GPRIN3 – G protein-regulated inducer of neurite outgrowth 3 in Homo sapiens

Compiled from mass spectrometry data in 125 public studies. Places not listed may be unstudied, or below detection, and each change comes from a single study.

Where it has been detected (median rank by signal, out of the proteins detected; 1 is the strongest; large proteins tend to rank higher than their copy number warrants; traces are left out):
spleen; rank 670 of 3200 (1 study)
D283 Med cells; rank 1200 of 9600 (1 study)
NCI-H929 cells; rank 1100 of 8500 (1 study)
MEL202 R625G-DEG cells; rank 1200 of 7900 (1 study)
induced neurons; rank 1200 of 6700 (4 studies, 350 to 2300)
cancer cell lines; rank 1600 of 7300 (1 study)
pluripotent stem cell-derived neurons; rank 1300 of 4100 (1 study)
colorectal tumor; rank 2300 of 10000 (1 study)
microglia; rank 2000 of 7200 (1 study)
bone marrow plasma cells; rank 1400 of 2800 (1 study)
iPSC-derived macrophages; rank 2400 of 7200 (2 studies, 1600 to 3200)
activated CD4+ T cells; rank 1700 of 3400 (1 study)
MM.1S cells; rank 2500 of 6800 (5 studies, 2100 to 3400)
A549 cells (Homo sapiens with Simian adenovirus Y25 with Severe acute respiratory syndrome coronavirus 2); rank 2400 of 6400 (1 study)
JJN-3 cells; rank 2800 of 8400 (1 study)
pleura; rank 2200 of 5500 (1 study)
cerebellum; rank 1900 of 3800 (2 studies, 1500 to 2300)
CD4+CCR6+ T cells; rank 2200 of 5000 (1 study)
pancreatic neuroendocrine neoplasm; rank 2600 of 7000 (1 study)
cortical organoids; rank 2500 of 6100 (1 study)
THP-1 macrophages (Homo sapiens with Vaccinia virus); rank 2800 of 7200 (1 study)
regulatory T cells; rank 1900 of 3100 (1 study)
hippocampal graft (Homo sapiens with Mus musculus); rank 3000 of 7600 (1 study)
motor cortex; rank 1900 of 3000 (1 study)
iPSC-derived cortical neurons; rank 2400 of 4600 (1 study)
cardiac organoids; rank 2900 of 6600 (1 study)
memory T cells; rank 2600 of 5500 (1 study)
KMS-34 cells; rank 2500 of 4700 (1 study)
conventional CD4+ T cells; rank 2100 of 3000 (1 study)
iPSC-derived microglia; rank 3100 of 6700 (2 studies, 1500 to 4800)
iPSC-derived cardiomyocytes; rank 2700 of 4600 (4 studies, 1500 to 4100)
induced regulatory T cells; rank 2300 of 3500 (1 study)
iPSC-derived neurons; rank 3400 of 6900 (5 studies, 1000 to 3900)
A2780 cells; rank 3600 of 7600 (2 studies, 3400 to 3900)
macrophages; rank 2700 of 3900 (1 study)
right atrium; rank 3100 of 5200 (1 study)
A549 cells; rank 3500 of 6400 (7 studies, 2300 to 4700)
renal proximal tubular epithelial cells; rank 3900 of 7500 (1 study)
heart left ventricle; rank 3700 of 6800 (2 studies, 3500 to 3800)
renal proximal tubular epithelial cells (Homo sapiens with BK polyomavirus); rank 3900 of 7500 (1 study)
T cells; rank 3300 of 5100 (3 studies, 1500 to 3300)
Merkel cell carcinoma xenograft tumor (Homo sapiens with Mus musculus); rank 4700 of 11000 (1 study)
monocyte-derived macrophages; rank 3500 of 5700 (4 studies, 2900 to 3900)
A549 cells (Homo sapiens with Influenza B virus); rank 3400 of 5300 (1 study)
RPMI-8226 cells; rank 3700 of 6200 (2 studies, 2400 to 5000)
jejunal enterocytes; rank 3700 of 6200 (1 study)
colon; rank 3300 of 4800 (1 study)
skin tumor; rank 3900 of 6500 (1 study)
melanoma; rank 4200 of 7300 (1 study)
peripheral blood mononuclear cells; rank 3900 of 6500 (2 studies, 3500 to 4400)
tonsil; rank 3500 of 5000 (1 study)
cerebral organoids; rank 4100 of 6800 (4 studies, 3300 to 5400)
NCI-H2030 cells; rank 4100 of 6200 (1 study)
OCI-Ly1 cells; rank 4600 of 7900 (1 study)
SK-N-BE(2) cells; rank 4500 of 7600 (1 study)
tumor; rank 4200 of 6200 (1 study)
mobilized peripheral blood CD34+ cells; rank 4900 of 8300 (1 study)
OPM-2 cells; rank 4900 of 8100 (1 study)
ovarian clear cell carcinoma cells; rank 4300 of 6100 (1 study)
kidney tubulointerstitium; rank 4500 of 6800 (1 study)
A549-hACE2 cells; rank 4500 of 6700 (1 study)
iPSC-derived neural cells; rank 5100 of 8300 (1 study)
CD8+ CAR-T cells; rank 4500 of 6400 (1 study)
MAST109 cells; rank 5200 of 8700 (1 study)
A549-hACE2 cells (Homo sapiens with Severe acute respiratory syndrome coronavirus 2); rank 4700 of 6700 (1 study)
gastric cancer cell lines; rank 5000 of 7500 (1 study)
cultured cancer cells; rank 5300 of 8300 (1 study)
medulloblastoma; rank 5100 of 7700 (2 studies, 4800 to 5500)
lymphoma cell lines; rank 5700 of 9100 (1 study)
LP-1 cells; rank 5400 of 8100 (1 study)
Jurkat cells; rank 5300 of 7500 (1 study)
medulloblastoma tumor; rank 5500 of 8300 (1 study)
Mast97 cells; rank 5800 of 8700 (1 study)
head and neck squamous cell carcinoma tumor; rank 6000 of 9200 (1 study)
Flp-In T-REx 293 cells; rank 5700 of 8300 (1 study)
KCNR cells; rank 5900 of 8700 (1 study)
SH-SY5Y cells; rank 6300 of 9400 (1 study)
LS180 cells; rank 7200 of 11000 (1 study)
HEK293 cells; rank 7500 of 11000 (1 study)

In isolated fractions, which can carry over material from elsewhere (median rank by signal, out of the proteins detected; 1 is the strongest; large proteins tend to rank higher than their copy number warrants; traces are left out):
caudate nucleus, extracellular vesicles; rank 130 of 840 (1 study)
plasma cells, cell surface; rank 400 of 3500 (1 study)

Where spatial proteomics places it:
plasma membrane; iNeurons, A549 cells

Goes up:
cortical organoids (IDMA medium) vs undifferentiated iPSCs [10-week cortical organoids differentiated from human induced pluripotent stem cells vs human induced pluripotent stem cells (UCLiOO017-A-1 line)]: quantified only in IDMA organoid (n=3)
chronic heat stress 39 °C for 1 day vs 37 °C, Hsp90α knockout [human HEK293T cells]: 1.9x (n=3)
Ngn2-induced neurons (18 days) vs hiPSCs [human hiPSC-derived Ngn2-induced neurons vs human hiPSCs]: 25x (n=2)
day 1 vs day 0 of neuronal differentiation [H9 human embryonic stem cells differentiating into induced neurons by NGN2 induction]: 1.6x (n=2)
day 2 vs day 0 of neuronal differentiation [H9 human embryonic stem cells differentiating into induced neurons by NGN2 induction]: 2.8x (n=2)
day 4 vs day 0 of neuronal differentiation [H9 human embryonic stem cells differentiating into induced neurons by NGN2 induction]: 6.2x (n=2)
day 6 vs day 0 of neuronal differentiation [H9 human embryonic stem cells differentiating into induced neurons by NGN2 induction]: 12x (n=2); this study has 3 more such comparisons
9 days of differentiation vs undifferentiated iPSCs [human iPSC-derived NGN2-induced glial-free excitatory neurons (igNeurons) differentiated from iPSCs]: quantified only in Day 9 (n=3)
day 40 neurons vs undifferentiated iPSCs [human iPSC-derived NGN2-induced glial-free excitatory neurons (igNeurons) differentiated from iPSCs]: quantified only in Day 40 (n=3)
day 7 of neuronal induction vs undifferentiated iPSCs [human iPSC-derived cells carrying doxycycline-inducible NGN2, cultured feeder-free]: quantified only in Day 7 neurons (n=3)
day 14 of neuronal induction vs undifferentiated iPSCs [human iPSC-derived cells carrying doxycycline-inducible NGN2, cultured feeder-free]: quantified only in Day 14 neurons (n=3)
day 5 vs day 0 of doxycycline-induced NGN3 differentiation [human NGN3-inducible iPSC-derived neurons (NGN3m line) differentiated in culture]: quantified only in Day 5 (n=3)
day 5 vs day 3 of doxycycline-induced NGN3 differentiation [human NGN3-inducible iPSC-derived neurons (NGN3m line) differentiated in culture]: 3.3x (n=3)
autoimmune hepatitis vs metabolic dysfunction-associated steatotic liver disease [liver tissue of adults]: 2.2x (n=15)
day 15 of differentiation vs day 0, wild type [human LUHMES cells differentiated towards neurons in culture]: 2.2x (n=3)
CAF-induced MDSC vs immature dendritic cells [monocyte-derived myeloid cells from healthy human blood donors]: 7.4x (n=3)
FT671 vs DMSO, undifferentiated [human SH-SY5Y neuroblastoma cells]: quantified only in Undiff FT671 (n=3)

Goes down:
A. baumannii outer membrane vesicles (100 μg/ml, 3 h) vs PBS [human A549 lung epithelial cells]: 1.7x (n=5)
SARS-CoV-2 infection (24 h) vs uninfected [human A549-ACE2 cells]: 1.3x (n=2)
hypoxia (1% O2, 1 week) vs normoxia (21% O2) [human HEK293 wild-type cells]: quantified only in Normoxia (n=3)
ATG12 knockout vs wild type [day-12 induced neurons derived from human H9 embryonic stem cells]: 1.4x (n=3)
day 15 vs day 9 of differentiation [human iPSC-derived NGN2-induced glial-free excitatory neurons (igNeurons) differentiated from iPSCs]: 1.7x (n=3)
HSV-1 (MOI 0.1, 5 days) vs mock infection [human iPSC-derived (KOLF2.1J) neurons differentiated for 21 days]: 2.3x (n=3)
HSV-1 (MOI 1, 5 days) vs mock infection [human iPSC-derived (KOLF2.1J) neurons differentiated for 21 days]: 2.6x (n=3)
dexamethasone plus spironolactone 10 µM vs solvent control [human MM1.S multiple myeloma cells]: 1.9x (n=4)
E14 (1 µM, 18 h) vs DMSO [human MM.1S multiple myeloma cells]: 1.6x (n=4)
doxycycline-induced CDS2 knockout vs DMSO vehicle [human OMM2.5 uveal melanoma cells expressing Cas9 with a doxycycline-inducible CDS2 sgRNA]: 1.8x (n=3)
fragile X syndrome vs control [neurons differentiated from human pluripotent stem cells]: 3x (n=4)
MVA infection (12 h) vs mock-infected (12 h) [PMA-differentiated human THP-1 macrophages]: 1.4x (n=2)
MVA infection with cytosine arabinoside (12 h) vs mock-infected (12 h) [PMA-differentiated human THP-1 macrophages]: 1.3x (n=2)

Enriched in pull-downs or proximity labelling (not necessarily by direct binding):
Kir2.1 wild-type BioID vs transmembrane control BioID [BirA*-FLAG bait BioID streptavidin pull-downs from human Flp-In T-REx 293 cells]: quantified only in Kir2.1 WT (n=3)
Kir2.1 Δ314-315 mutant BioID vs transmembrane control BioID [BirA*-FLAG bait BioID streptavidin pull-downs from human Flp-In T-REx 293 cells]: quantified only in Kir2.1 mutant (n=3)
EPHB6-BirA*-FLAG pull-down vs YFP-BirA*-FLAG control [streptavidin pull-downs from human Flp-In T-REx HEK293 cells expressing BirA* fusion proteins, treated with tetracycline and biotin]: quantified only in EPHB6 bait (n=3)
LYN-miniTurbo pull-down vs GFP-miniTurbo, both DMSO [streptavidin pull-downs of miniTurbo proximity labelling in human Flp-In T-REx 293 cells]: 10x (n=3)
EPHA2-BirA*-FLAG BioID vs YFP-BirA*-FLAG control [streptavidin pull-downs from human HEK293 T-REx cells expressing BirA*-FLAG fusions, induced with tetracycline and treated with biotin]: quantified only in EPHA2 BioID (n=3)
CXXC1 pull-down vs IgG control [anti-IgG, anti-CXXC1 and anti-SETD1 immunoprecipitations from human multiple myeloma cells]: quantified only in CXXC1 IP (n=4)

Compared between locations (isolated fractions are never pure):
MAIT cells vs non-MAIT CD3+ T cells [FACS-sorted T cell populations from peripheral blood of healthy adult volunteers]: 3.2x higher (n=3)
MAIT cells vs non-MAIT CD8+ T cells [FACS-sorted T cell populations from peripheral blood of healthy adult volunteers]: 4.4x higher (n=3)
membrane/organelle fraction vs cytosol, resting cells [Homo sapiens CD4+ T cells]: 3.5x higher (n=3)
neurites vs somata, wild-type ZNF804A [Homo sapiens iPSC-derived cortical neurons]: 1.6x higher (n=5)

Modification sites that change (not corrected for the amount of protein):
S32 phosphorylation (Q6ZVF9): 10% serum (10 min) vs untreated [human ML-1 cells]: 1.7x lower (n=4)
S336 phosphorylation (Q6ZVF9): 10% serum (10 min) vs untreated [human ML-1 cells]: 1.7x lower (n=4)
S460 phosphorylation (Q6ZVF9): Prostetin (250 nM, 1 h) vs DMSO, both stimulated with bFGF [human D425 medulloblastoma cells]: 1.6x lower (n=3)
S526 phosphorylation (Q6ZVF9): Prostetin (250 nM, 1 h) vs DMSO, both stimulated with bFGF [human D425 medulloblastoma cells]: 1.8x lower (n=3)
S583 phosphorylation (Q6ZVF9): 10% serum (10 min) vs untreated [human ML-1 cells]: 2.1x higher (n=4)
S616 phosphorylation (Q6ZVF9): 10% serum (10 min) vs untreated [human ML-1 cells]: 35x lower (n=4)
S636 phosphorylation (Q6ZVF9): prostaglandin E2 vs untreated [human primary CD8+ T cells]: 2x higher (n=5)
S751 phosphorylation (Q6ZVF9): 10% serum (10 min) vs untreated [human ML-1 cells]: 2.4x higher (n=4)
T581 phosphorylation (Q6ZVF9): 10% serum (10 min) vs untreated [human ML-1 cells]: 6.5x lower (n=4)